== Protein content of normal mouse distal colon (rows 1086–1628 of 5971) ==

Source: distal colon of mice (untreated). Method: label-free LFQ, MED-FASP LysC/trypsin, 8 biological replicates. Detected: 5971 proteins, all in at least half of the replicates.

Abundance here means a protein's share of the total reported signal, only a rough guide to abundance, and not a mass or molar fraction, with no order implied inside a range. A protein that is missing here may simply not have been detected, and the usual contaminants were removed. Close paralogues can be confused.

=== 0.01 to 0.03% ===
* Acaca
* Acat2
* Acin1
* Acsl1
* Actg2
* Adam10
* Add3
* Adsl
* Afdn
* Ahsa1
* Aimp2
* Aldh4a1
* Ankfy1
* Anp32b
* Anpep
* Ap1g2
* Ap2a1
* Ap3b1
* Ap3d1
* Api5
* Apoe
* Apool
* Arfgap3
* Arfgef1
* Arfip1
* Arl8b
* As3mt
* Asah1
* Asph
* Ass1
* Atp6v1b2
* Bak1
* Banf1
* Birc6
* Blmh
* Blvra
* Blvrb
* Bspry
* Btf3l4
* Bub3
* C1galt1
* C1qbp
* Ca4
* Cab39
* Camk1d
* Capg
* Capza1
* Carhsp1
* Casp8
* Cast
* Cbr2
* Ccar1
* Ccar2
* Ccdc47
* Cd38
* Cdhr2
* Ceacam1
* Chchd2
* Chga
* Chgb
* Clic4
* Clpp
* Cluh
* Clybl
* Cnot1
* Coasy
* Cog1
* Col15a1
* Col18a1
* Col1a2
* Comt
* Coq9
* Cpd
* Cracr2a
* Crip2
* Csad
* Cspg4
* Ctbp1
* Ctsd
* Ctse
* Cyp3a13
* Dbnl
* Dbt
* Dcps
* Dcxr
* Ddc
* Ddx46
* Dhrs11
* Dhrs4
* Dkc1
* Dmbt1
* Dnaja1
* Dnajb11
* Dnajc13
* Dpep1
* Dpysl3
* Dync1li1
* Edc4
* Eif3g
* Eif3m
* Eif4a2
* Eif4g2
* Eif5
* Eif6
* Eml4
* Endod1
* Engase
* Ephx1
* Eps8l2
* Eps8l3
* Erbin
* Erh
* Ermp1
* Ewsr1
* Fam83h
* Farsa
* Fbl
* Fkbp2
* Flii
* Fmo2
* Ftl1
* Fuom
* Galm
* Galnt12
* Galnt4
* Gatd3
* Gbf1
* Gcc2
* Gdi1
* Gdpd1
* Get3
* Gk
* Glb1
* Glrx3
* Gls
* Glul
* Gmps
* Gna13
* Gnai3
* Gng12
* Gspt1
* Gstm5
* H2-D1
* H3c1
* Hars1
* Hcfc1
* Hdac1
* Hectd3
* Heph
* Hibch
* Hmga1
* Hmgcl
* Hmgn2
* Hmgn5
* Hnrnpul1
* Hsd17b8
* Hsd3b3/Hsd3b6
* Hspa4l
* Htt
* Ide
* Idi1
* Igkc
* Ilf2
* Ilvbl
* Ipo7
* Irag2
* Isoc1
* Itga1
* Itga3
* Kank2
* Kctd12
* Klc4
* Kpna6
* Magt1
* Mal2
* Map2k2
* Map7
* Mark2
* Mavs
* Mccc1
* Mcm2
* Mcm3
* Mcm5
* Mcm6
* Mettl26
* Mfsd10
* Mgam
* Mgst3
* Mmut
* Mon2
* Mpc1
* Mpc2
* Mpi
* Mpst
* Mptx2
* Mrps34
* Mtatp8
* Mthfd1l
* Mtpn
* Mtrex
* Mtx1
* Muc13
* Mug1
* Myg1
* Myh10
* Myl9
* Myof
* Naa15
* Naglu
* Nampt
* Nanp
* Nap1l4
* Nasp
* Ncln
* Ndufa5
* Ndufb2
* Ndufb3
* Ndufb5
* Ndufb6
* Ndufb8
* Ndufs4
* Ndufv2
* Nedd4
* Nit1
* Nme1
* Nmt1
* Nqo1
* Nt5c3a
* Nudc
* Nudt19
* Nup205
* Nup93
* Nup98
* Ogn
* Osbp
* Otc
* Otub1
* Pacsin2
* Pafah1b1
* Pafah1b2
* Pak2
* Palld
* Parp1
* Pcbp2
* Pcsk1n
* Pdcd4
* Pde2a
* Pdgfrb
* Pdlim5
* Pdlim7
* Pdxk
* Pfkm
* Pgp
* Picalm
* Pigs
* Pitpna
* Pitrm1
* Plaa
* Plcd1
* Plekha6
* Plin3
* Pls3
* Plxnb2
* Pnn
* Pnpt1
* Pof1b
* Poldip3
* Pon3
* Ppp1ca
* Ppp2r2a
* Ppp3ca
* Ppp6r3
* Prdx3
* Prkag1
* Prmt1
* Prpf4
* Prps1
* Psmb10
* Psmb7
* Psmc1
* Psmd14
* Psmd8
* Ptges2
* Ptges3
* Ptgr1
* Ptma
* Ptms
* Puf60
* Pycr3
* Q91V76, Ester hydrolase C11orf54 homolog
* Rab5a
* Ralb
* Ranbp1
* Rangap1
* Rbbp7
* Rbm47
* Rcc1
* Rcc2
* Rmdn3
* Rnasel
* Rpl36a
* Rpl38
* Rps6ka3
* Rsu1
* Rtn1
* RTRAF
* Safb
* Sar1a
* Sarnp
* Scp2
* Scrib
* Sec13
* Sec22b
* Sec24d
* Septin11
* Sf3a1
* Shmt2
* Skp1
* Skt
* Slc25a20
* Slc26a2
* Slc35a3
* Slc44a1
* Slmap
* Smarca4
* Smarca5
* Smarcc2
* Smc1a
* Smc3
* Snrpa1
* Snrpd1
* Snrpd2
* Snrpd3
* Snx1
* Snx5
* Sorbs1
* Srp72
* Srsf10
* Srsf5
* Ssrp1
* St14
* Stat3
* Stoml2
* Strap
* Stt3b
* Sult1c2
* Supt16h
* Surf4
* Sval1
* Sypl1
* Tbcd
* Tes
* Tfg
* Tfrc
* Tgoln1/Tgoln2
* Thrap3
* Tjp1
* Tjp2
* Tm9sf1
* Tmod3
* Tmpo
* Tnc
* Tnks1bp1
* Tnxb
* Tomm70
* Top1
* Tpd52l2
* Tra2b
* Ttll12
* Tuba4a
* Tubb2a
* Txnl1
* Uba2
* Ube2i
* Ube2v1
* Uqcr10
* Uqcrh
* Ush1c
* Usp14
* Vapb
* Vps26a
* Vps4b
* Xdh
* Xpnpep1
* Xpo7

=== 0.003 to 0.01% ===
* Abcf1
* Acad8
* Acp6
* Acsl5
* Adss2
* Anapc2
* Ank3
* Arf6
* Arhgef16
* Atp13a1
* Atp6v0a1
* Atp8b1
* B4galt3
* Bcas1
* Cacybp
* Casp7
* Cdc37
* Cdc5l
* Chp2
* Cisd3
* Cldn7
* Clptm1
* Cog6
* Cog7
* Cog8
* Cops4
* Copz1
* Coro2a
* Csde1
* Csnk2a1
* Ctsc
* Ddah1
* Ddx19a
* Dek
* Dhcr7
* Dhrs1
* Dock1
* Duox2
* Ebp
* Ech1
* Eif1ax
* Eif3h
* Eif3i
* Eif5b
* Erp29
* F11r
* Fam20b
* Fbln5
* Fdxr
* Fkbp1a
* Fkbp3
* Galk1
* Galk2
* Gorasp2
* Gpd1
* Gps1
* Grpel1
* Gsdmd
* Hdhd3
* Hibadh
* Hm13
* Itpa
* Larp1
* Lmod1
* Lnpep
* Lypla2
* Macf1
* Mccc2
* Mcm4
* Metap2
* Mgst1
* Mki67
* Mob1b
* Mrpl12
* Mtdh
* Naip1
* Napa
* Naxe
* Ndufab1
* Ndufb9
* Ndufc2
* Nfs1
* Nhsl3
* Nid2
* Nipsnap3b
* Nsun2
* Pabpn1
* Paics
* Pcna
* Pdap1
* Pdcd10
* Phgdh
* Plgrkt
* Polr2b
* Pon2
* Ppcs
* Ppp2r5d
* Ppp5c
* Prdm16
* Prkacb
* Prmt5
* Prrc2c
* Pycr2
* QNG1
* Qsox1
* Rab3d
* Rbbp4
* Rin1
* Rpl37a
* Rps21
* Rras
* Rtn3
* S100a14
* Sae1
* Sbds
* Sdc1
* Sec11a
* Sec23ip
* Serhl
* Serpina1b
* Sf1
* Sgsm3
* Slc1a5
* Slc25a23
* Slc6a14
* Snrpa
* Snx3
* Sort1
* Spcs3
* Spg7
* Sptlc2
* Srp68
* Srpra
* St3gal6
* Stmn1
* Suox
* Tbrg4
* Tgfb1i1
* Thbs4
* Timm44
* Tln2
* Tmed4
* Tmed9
* Tmem30b
* Tnpo3
* Tpp1
* Tsg101
* U2surp
* Ubxn1
* Umps
* Usp7
* Utrn
* Vps29
* Vps51
* Vps52
* Wasf2
* Xrn2
* Ykt6